Ribosome-recycling factor, mitochondrial (Mrrf), Mus musculus

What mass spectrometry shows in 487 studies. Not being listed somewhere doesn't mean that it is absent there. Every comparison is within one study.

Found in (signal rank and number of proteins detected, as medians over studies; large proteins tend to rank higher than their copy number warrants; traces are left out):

• spinal cord stem cell cultures | #210 of 7700 (1 study)
• cardiomyocytes | #530 of 5500 (3 studies, 400 to 1500)
• hepatoma cells | #820 of 8600 (1 study)
• left ventricle | #670 of 4600 (7 studies, 220 to 3200)
• right ventricle | #860 of 4800 (4 studies, 620 to 2500)
• hepatocytes | #1000 of 5300 (4 studies, 350 to 3100)
• renal proximal tubule cells | #640 of 2000 (1 study)
• heart | #880 of 3500 (34 studies, middle half 770 to 1100)
• pancreatic cancer cells | #1300 of 7100 (1 study)
• heart left ventricle | #850 of 2900 (7 studies, 710 to 2400)
• heart infarct border zone | #930 of 2900 (1 study)
• primary hepatocytes | #1300 of 4900 (2 studies, 560 to 1900)
• skeletal muscle fibers | #880 of 1800 (1 study)
• diaphragm | #1600 of 6100 (1 study)
• soleus muscle | #1400 of 4500 (6 studies, 1200 to 2200)
• spermatogonia | #1600 of 5900 (2 studies, 1600 to 1700)
• adipose tissue | #1800 of 6500 (1 study)
• spermatocytes | #1900 of 7000 (1 study)
• Hepa 1-6 cells | #1900 of 6100 (2 studies, 1400 to 2400)
• intestine | #2100 of 7800 (2 studies, 1500 to 2800)
• C2C12 myotubes | #1600 of 4700 (2 studies, 1100 to 2200)
• marginal zone B cells | #1800 of 4900 (1 study)
• splenic marginal zone B cells | #1800 of 4900 (1 study)
• primary neurons | #2400 of 9200 (1 study)
• ventral tegmental area | #1500 of 3200 (1 study)
• tibialis anterior muscle | #1400 of 3000 (1 study)
• hippocampal neurons | #2200 of 7300 (2 studies, 1900 to 2600)
• skeletal muscle | #1600 of 3700 (11 studies, middle half 1500 to 1800)
• liver | #1900 of 5100 (75 studies, middle half 1500 to 2300)
• pancreatic cancer organoids | #1900 of 5100 (1 study)
• brain endothelial cells | #2000 of 5500 (3 studies, 1900 to 3100)
• liver-recruited macrophages | #1800 of 4600 (1 study)
• cerebellum | #2100 of 6000 (5 studies, 960 to 3100)
• Neuro-2a cells | #2300 of 6900 (3 studies, 2200 to 2900)
• cancer-associated fibroblasts | #2000 of 5500 (1 study)
• spinal cord | #2000 of 5300 (2 studies, 1300 to 2700)
• Purkinje cells | #1400 of 2600 (1 study)
• brown adipose tissue | #2100 of 5600 (6 studies, 1200 to 2300)
• kidney cortex | #1200 of 1800 (1 study)
• gastrocnemius muscle | #2000 of 4700 (2 studies, 1900 to 2100)
• dorsal root ganglion | #2600 of 7900 (3 studies, 2400 to 3300)
• CGR8 cells | #2200 of 6000 (1 study)
• left atrium | #2100 of 5300 (2 studies, 1500 to 2700)
• mast cells | #2400 of 6600 (1 study)
• 1-cell embryo | #1400 of 2500 (1 study)
• kidney | #2000 of 4600 (23 studies, middle half 1500 to 2300)
• thalamus | #2700 of 8800 (1 study)
• Hoxb8 progenitor cells | #2000 of 4800 (1 study)
• nucleus accumbens | #2200 of 5400 (1 study)
• small intestine epithelium | #1900 of 4200 (2 studies, 1800 to 2100)
• rectus femoris muscle | #1500 of 2700 (1 study)
• blood progenitor cells | #2700 of 8300 (1 study)
• hypothalamus | #2400 of 6300 (5 studies, 1300 to 2700)
• gonadal white adipocytes | #2700 of 7600 (1 study)
• morula | #1700 of 3300 (1 study)
• round spermatids | #2400 of 6100 (2 studies, 2300 to 2500)
• frontal cortex | #2000 of 4200 (1 study)
• embryonic cerebral cortex | #2400 of 6200 (2 studies, 2300 to 2600)
• visceral adipose tissue | #2900 of 8700 (1 study)
• intestinal epithelial cells | #2600 of 7300 (1 study)
• prefrontal cortex | #2300 of 5600 (4 studies, 2100 to 2700)
• cardiac endothelial cells | #1400 of 2100 (1 study)
• muscle | #1800 of 3500 (1 study)
• glomerulus | #2300 of 5300 (2 studies, 2200 to 2300)
• hematopoietic progenitor cells | #2600 of 6600 (1 study)
• fibroblasts | #2500 of 6400 (2 studies, 2000 to 3000)
• jejunum | #2600 of 6700 (2 studies, 2300 to 3000)
• cortex | #2400 of 5400 (2 studies, 2100 to 2600)
• cortical cultures (Mus musculus with Human alphaherpesvirus 1) | #2100 of 4100 (1 study)
• 3T3-L1 adipocytes | #1800 of 3000 (1 study)
• subcutaneous adipose tissue | #3000 of 8700 (1 study)
• oocytes and preimplantation embryos | #1700 of 2600 (1 study)
• cortical neurons (Mus musculus with West Nile virus) | #2300 of 4800 (1 study)
• 8-cell embryo | #1600 of 2400 (1 study)
• testis | #2800 of 7200 (5 studies, 1200 to 4900)
• cerebral cortex | #2700 of 6700 (8 studies, middle half 2300 to 3300)
• brain | #2500 of 5600 (33 studies, middle half 1900 to 2900)
• oocytes | #2300 of 4700 (2 studies)
• pre-B cells | #1800 of 3100 (1 study)
• gonadal adipose tissue | #2700 of 6400 (1 study)
• right atrium | #2500 of 5500 (2 studies, 1500 to 3400)
• stomach | #2900 of 7700 (3 studies, 2700 to 3100)
• epididymal white adipose tissue | #2300 of 4600 (2 studies, 1700 to 2800)
• primary myoblasts | #2400 of 5000 (2 studies, 2300 to 2500)
• retinal progenitor cells | #2300 of 4700 (1 study)
• KP-1 cells | #2000 of 3600 (1 study)
• reprogrammed hepatocytes | #2100 of 3800 (1 study)
• neuroblastoma tumor | #3100 of 8200 (2 studies, 1700 to 4500)
• pancreas | #2900 of 7400 (2 studies, 2900 to 3000)
• Y1 cells | #2000 of 3400 (1 study)
• AML12 cells | #2200 of 4100 (3 studies, 2200 to 2600)
• hippocampal CA pyramidal cell layer | #2100 of 3800 (1 study)
• intestinal organoids | #2500 of 5300 (2 studies, 2500 to 2600)
• peritoneal exudate cells | #2400 of 4700 (1 study)
• KPK cells | #2100 of 3700 (1 study)
• GT1-7 cells | #2100 of 3700 (1 study)
• hippocampus | #2600 of 5300 (21 studies, middle half 2200 to 2900)
• MEF cells | #2500 of 5100 (1 study)
• cortical neurons | #2700 of 5800 (6 studies, 980 to 4600)
• cortical cultures | #2300 of 4200 (1 study)
• muscle-tendon junction | #2100 of 3400 (1 study)
• thoracic aorta | #3100 of 7900 (1 study)
• LLC cells | #2600 of 5500 (1 study)
• LM3 cells | #2700 of 5800 (1 study)
• Hoxb8-derived macrophages | #2600 of 5100 (2 studies, 2400 to 2800)
• lung adenocarcinoma cells | #2700 of 5500 (1 study)
• large intestine | #3100 of 7300 (1 study)
• activated B cells | #3200 of 7800 (2 studies, 3200 to 3300)
• preCFU-E bone marrow progenitors | #2400 of 4400 (1 study)
• CD8+ T cells | #3000 of 6700 (10 studies, middle half 2600 to 3900)
• activated CD4+ T cells | #2500 of 4600 (2 studies, 2300 to 2700)
• embryo | #2700 of 5400 (2 studies, 2500 to 2900)
• Hoxb8-derived neutrophils | #2300 of 3900 (1 study)
• immortalized bone marrow-derived macrophages | #2200 of 3500 (3 studies, 1900 to 3500)
• small cell lung cancer cells | #2800 of 5700 (1 study)
• BV-2 cells | #3000 of 6200 (3 studies, 2100 to 4000)
• striatum | #2800 of 5400 (6 studies, 2400 to 4900)
• lung fibroblasts | #3200 of 7100 (1 study)
• peritoneal macrophages | #3100 of 6800 (1 study)
• forebrain | #3300 of 7600 (1 study)
• spleen B cells | #2900 of 5900 (2 studies, 2800 to 3000)
• embryonic stem cells | #2800 of 5400 (16 studies, middle half 2300 to 3900)
• subcutaneous white adipose tissue | #3000 of 6100 (3 studies, 2300 to 5400)
• cultured microglia | #3200 of 7000 (1 study)
• small intestine | #3000 of 6000 (2 studies, 2700 to 3200)
• full-grown oocytes | #2200 of 3200 (2 studies, 1500 to 2900)
• C2C12 cells | #3300 of 7200 (1 study)
• IMG microglial cells | #3400 of 7700 (2 studies, 3300 to 3600)
• embryonic fibroblasts | #3200 of 6700 (13 studies, middle half 2500 to 3800)
• Ba/F3 cells | #3000 of 5700 (1 study)
• corpus callosum | #2800 of 5100 (2 studies, 2600 to 3100)
• natural killer cells | #2600 of 4600 (2 studies, 2100 to 3200)
• mixed forebrain culture | #2300 of 3300 (1 study)
• neural stem cells | #3200 of 6500 (2 studies, 2700 to 3800)
• dentate gyrus granule cell layer | #2500 of 3700 (1 study)
• T cells | #3200 of 6100 (3 studies, 2300 to 4200)
• B cells | #3300 of 6800 (2 studies, 2900 to 3700)
• calvarial osteoblasts | #2800 of 4800 (1 study)
• sciatic nerve | #3400 of 7000 (3 studies, 3300 to 3600)
• mIMCD-3 cells | #2900 of 5100 (2 studies, 2000 to 3800)
• kidney medullary cells | #2700 of 4200 (1 study)
• cortico-hippocampal neurons | #2600 of 4000 (1 study)
• preMegE bone marrow progenitors | #2700 of 4200 (1 study)
• colon epithelial cells | #3100 of 5800 (4 studies, 2000 to 4400)
• Pfa1 cells | #2600 of 4100 (1 study)
• fetal liver HSPCs | #2500 of 3800 (1 study)
• lineage-negative bone marrow cells | #2600 of 4000 (1 study)
• osteoclasts | #2400 of 3500 (1 study)
• midbrain | #2900 of 5100 (1 study)
• sperm | #2700 of 4200 (3 studies, 1500 to 2800)
• spinal cord neural stem cells | #3000 of 5400 (1 study)
• astrocytes | #3500 of 6800 (2 studies, 3300 to 3600)
• muscle stem cells | #3200 of 5900 (2 studies, 3000 to 3400)
• skin fibroblasts | #3100 of 5400 (1 study)
• distal colon | #3300 of 6000 (1 study)
• colon (Mus musculus with Citrobacter rodentium) | #2900 of 4700 (1 study)
• macrophages | #3100 of 5500 (2 studies, 3100 to 3200)
• head | #3300 of 5800 (1 study)
• thymus | #3800 of 7900 (2 studies, 3200 to 4400)
• cortical GFP-negative cells | #2900 of 4700 (1 study)
• retina | #2900 of 4600 (6 studies, 2200 to 3200)
• podocytes | #3700 of 7400 (1 study)
• kidney tubules | #3400 of 6100 (2 studies, 3000 to 3700)
• microglia | #3500 of 6700 (6 studies, 2600 to 5100)
• pancreatic islets | #3700 of 7200 (4 studies, 2500 to 4100)
• pluripotent stem cells | #3700 of 7000 (1 study)
• colon epithelium (Mus musculus with Citrobacter rodentium) | #3500 of 6300 (1 study)
• γδT17 cells | #3500 of 6100 (1 study)
• spleen | #4100 of 8200 (6 studies, 2400 to 4600)
• cytotoxic T cells | #3700 of 6800 (3 studies, 3500 to 3800)
• dentate gyrus | #3100 of 4700 (1 study)
• RAW264.7 cells | #3400 of 5700 (2 studies, 3000 to 3800)
• CD4+ T cells | #3800 of 7100 (6 studies, 3300 to 4500)
• somites | #3900 of 7500 (1 study)
• colon | #4100 of 8200 (4 studies, 2100 to 5000)
• proximal colon | #3500 of 5900 (1 study)
• blastocyst | #3300 of 5100 (2 studies, 2400 to 4100)
• ML-1 cells | #3800 of 7000 (1 study)
• ovary | #4100 of 7900 (1 study)
• pericytes | #3300 of 5000 (1 study)
• lymph node T cells | #3900 of 7000 (1 study)
• gastruloids | #3300 of 5000 (1 study)
• MIN6 cells | #4200 of 8300 (1 study)
• splenic red pulp macrophages | #3700 of 6400 (1 study)
• lung | #4200 of 7900 (7 studies, 1300 to 5300)
• ileum | #3700 of 6100 (1 study)
• paw skin | #3900 of 6900 (2 studies, 3900 to 4000)
• anterior presomitic mesoderm | #4100 of 7500 (1 study)
• immortalized macrophages | #3400 of 4900 (1 study)
• bone marrow | #4200 of 7600 (2 studies, 3500 to 4800)
• bEnd.3 cells | #3600 of 5600 (1 study)
• bone marrow-derived macrophages | #3800 of 6200 (3 studies, 2100 to 4900)
• tenocytes | #3800 of 6200 (1 study)
• B16 cells | #3700 of 5600 (1 study)
• NIH-3T3 cells | #3800 of 5700 (3 studies, 2300 to 3900)
• Th2 cells | #4300 of 7200 (1 study)
• pelvis | #4200 of 6100 (1 study)
• embryo head | #4700 of 7400 (1 study)
• posterior presomitic mesoderm | #4800 of 7400 (1 study)
• glomeruli | #5600 of 9700 (1 study)
• spinal cord macrophages | #5300 of 8400 (1 study)

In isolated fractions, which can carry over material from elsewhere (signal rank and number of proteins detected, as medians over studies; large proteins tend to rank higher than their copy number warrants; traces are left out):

• heart, mitochondria | #230 of 1300 (3 studies, 230 to 340)
• liver, mitochondria | #490 of 2200 (2 studies, 390 to 590)
• kidney, mitochondria | #470 of 1600 (1 study)
• brown adipocytes, mitochondria | #710 of 3200 (1 study)
• primary hepatocytes, culture medium | #740 of 2900 (1 study)
• heart, membranes | #850 of 3800 (2 studies, 740 to 960)
• brain, mitochondria | #780 of 3100 (1 study)
• liver, nuclear extract | #1300 of 6500 (1 study)
• hippocampus, synaptosomes | #1200 of 5300 (2 studies, 490 to 2000)
• heart left ventricle, soluble fraction | #1400 of 5500 (1 study)
• embryonic stem cells, nucleus | #1500 of 6700 (1 study)
• kidney, nuclear extract | #1600 of 7200 (1 study)
• inferior colliculus, synaptosome-enriched P2 fraction | #1400 of 4700 (1 study)
• cerebral cortex, synaptosomes | #2000 of 8100 (1 study)
• striatum, synaptosomes | #2200 of 7800 (1 study)

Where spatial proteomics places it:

• mitochondrion | cortical neurons, primary neurons, liver, E14TG2a cells

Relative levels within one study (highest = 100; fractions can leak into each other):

• heart mitochondria 100, liver mitochondria 50, kidney mitochondria 45, brown adipose tissue mitochondria 26
• left ventricle 100, right ventricle 86, left atrium 30, right atrium 28
• kidney 100
• BV-2 cells 100, cultured microglia 44, microglia 25
• heart 100, kidney 40, brain 37, skeletal muscle 36, down to lung 10
• dorsal spinal cord 100, dorsal root ganglion 51, sciatic nerve 35, paw skin 26
• fractions of neural stem cells: nucleus 100, whole 31, cytosol 21

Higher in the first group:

• 12 weeks high-fat diet vs chow diet, in wild type [brown adipose tissue of mice]: 1.4-fold (n=4)
• CD3/CD28 activation for 48 h vs non-stimulated, empty vector [primary CD4+ T cells from mice transduced with an empty vector]: 1.7-fold (n=4)
• Ant2 knockout vs wild type [CD8 T cells from spleen of mice]: quantified only in Ant2 knockout (n=5)
• CYLD-deficient vs wild-type, day 4 of reprogramming [mouse embryonic fibroblasts and early iPSC colonies during reprogramming with Yamanaka factors]: 1.6-fold (n=3)
• day 3 vs day 0 of reprogramming, wild-type [mouse embryonic fibroblasts and early iPSC colonies during reprogramming with Yamanaka factors]: 2.5-fold (n=3)
• day 3 vs day 0 of reprogramming, CYLD-deficient [mouse embryonic fibroblasts and early iPSC colonies during reprogramming with Yamanaka factors]: 2.1-fold (n=3)
• Clpp knockout vs control, both with non-targeting siRNA [immortalized mouse embryonic fibroblasts]: quantified only in CLPP KO (n=3)
• Lonp1 siRNA knockdown (48 h) vs non-targeting siRNA [immortalized mouse embryonic fibroblasts]: quantified only in LONP1 KD (n=3)
• Clpp knockout plus Lonp1 knockdown vs control [immortalized mouse embryonic fibroblasts]: quantified only in CLPP KO + LONP1 KD (n=3)
• 72 h of epiblast-like cell induction vs untreated [mouse embryonic stem cells (E14TG2a) differentiated towards epiblast-like cells]: 2.5-fold (n=4)
• epiblast-like stem cells (72 h) vs 2iL ground state [mouse E14Tg2a embryonic stem cells]: 1.6-fold (n=3)
• 2iL to serum/LIF for 3 days vs 2iL [mouse E14Tg2a embryonic stem cells]: 1.8-fold (n=3)
• 2iL to serum/LIF for 7 days vs 2iL [mouse E14Tg2a embryonic stem cells]: 2.1-fold (n=3)
• COX10 knockout vs wild type [gastrocnemius muscle of adult male mice]: quantified only in COX10 knockout (n=3)
• 4 weeks vs 1 week of age [kidney of C57BL/6J mice]: 2-fold (n=10)
• liver-specific Lonp1 knockout vs wild type [liver of mice]: 1.9-fold (n=3)
• cold (5 °C) vs thermoneutral (30 °C), 3 weeks [subcutaneous white adipose tissue of male C57BL/6J mice]: 3.1-fold (n=5)

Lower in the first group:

• Lactobacillus reuteri lysate vs untreated, day 8 of differentiation [3T3-L1 adipocytes differentiated in culture]: 2-fold (n=4)
• MYCi361 vs untreated, both activated [primary B cells from mouse lymph nodes]: 1.6-fold (n=3)
• Compound 27 Elovl1 inhibitor (7 days) vs vehicle [membrane fraction of bone marrow cells from INR leukemic mice co-cultured with bone marrow endothelial cells]: 2.6-fold (n=3)
• wild-type C. rodentium-attached cells (6 dpi) vs uninfected [EpCAM+ colonic epithelial cells sorted from distal colon of C57BL/6 mice]: 1.4-fold (n=3)
• Rbm20 P635L knock-in vs wild type [NP-40 soluble fraction of left ventricles of 14-17 week old mice]: 1.6-fold (n=6)
• Rbm20 R636Q knock-in vs wild type [NP-40 soluble fraction of left ventricles of 14-17 week old mice]: 1.7-fold (n=6)
• Pam3CSK4 priming then transfected Kdo2-lipid A vs untreated [immortalized bone-marrow-derived macrophages from mice]: quantified only in Untreated (n=3)
• Pam3CSK4 priming then transfected lipid IVa vs untreated [immortalized bone-marrow-derived macrophages from mice]: quantified only in Untreated (n=3)
• unilateral ureteral obstruction vs sham operation [kidney of adult mice]: quantified only in Sham (n=5)
• 32 °C vs 37 °C, both in 350 mOsm/l medium [quiescent primary lung fibroblasts from mice, grown to confluence in culture]: 1.3-fold (n=2)
• 4F mini-oocytes (day 21) vs in vivo fully grown oocytes [oocyte-like cells (mini-oocytes) induced in culture from mouse embryonic stem cells vs fully grown oocytes collected from ovaries of mice]: 3-fold (n=3)
• 8F mini-oocytes (day 21) vs in vivo fully grown oocytes [oocyte-like cells (mini-oocytes) induced in culture from mouse embryonic stem cells vs fully grown oocytes collected from ovaries of mice]: 2.2-fold (n=3)
• postnatal day 5 vs day 2 [oocytes isolated from mouse ovaries]: 2.8-fold (n=6)
• Pkp2 conditional knockout vs control [right ventricle of mice]: 1.4-fold (n=5)

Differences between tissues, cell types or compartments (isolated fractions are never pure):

• MoVes vs small EVs [extracellular vesicles from mouse 4T1 breast cancer cells]: 30-fold higher (n=3)
• MoVes vs large EVs [extracellular vesicles from mouse 4T1 breast cancer cells]: 14-fold higher (n=3)
• abscess interface vs cortex, 10 days post infection [Mus musculus]: quantified only in Cortex 10 dpi (n=2)
• dorsal spinal cord vs dorsal root ganglia [Mus musculus]: 1.9-fold higher (n=6)
• heart vs brown adipose tissue [Mus musculus mitochondria]: 4-fold higher (n=5)
• kidney vs brain [Mus musculus]: 1.4-fold higher (n=2)
• left atrium vs left ventricle [heart tissue of mice]: 3.2-fold lower (n=3)
• Lgr5-high cells vs Lgr5-low cells [Mus musculus]: 1.7-fold lower (n=12)
• liver vs heart [Mus musculus mitochondria]: 1.9-fold lower (n=5)
• lung vs kidney [Mus musculus]: quantified only in kidney (n=3)
• lung vs liver, ZT7 [Mus musculus nuclear extract]: 3.8-fold lower (n=3)
• lung vs liver, ZT10 [Mus musculus nuclear extract]: 4.6-fold lower (n=3)
• nucleus vs whole cell input [mouse neural stem cells]: 3.2-fold higher (n=4)
• nucleus vs cytosol [mouse neural stem cells]: 4.7-fold higher (n=4)
• right atrium vs right ventricle [heart tissue of mice]: 2.9-fold lower (n=3)